# Cavia porcellus MCM2 (DNA helicase)

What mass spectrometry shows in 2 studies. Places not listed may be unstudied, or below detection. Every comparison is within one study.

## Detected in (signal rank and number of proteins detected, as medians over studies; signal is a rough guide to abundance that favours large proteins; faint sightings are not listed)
choroid  no. 2700 of 6700 (1 study)
sclera  no. 3300 of 6100 (1 study)

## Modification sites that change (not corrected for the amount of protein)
S134 phosphorylation (XP_003461542.2): left ventricle free wall of guinea pig hearts; aortic constriction plus isoproterenol heart failure vs sham control: 1.4x higher (n=4)
S22 phosphorylation (XP_003461542.2): left ventricle free wall of guinea pig hearts; aortic constriction plus isoproterenol heart failure vs sham control: 2.1x higher (n=4)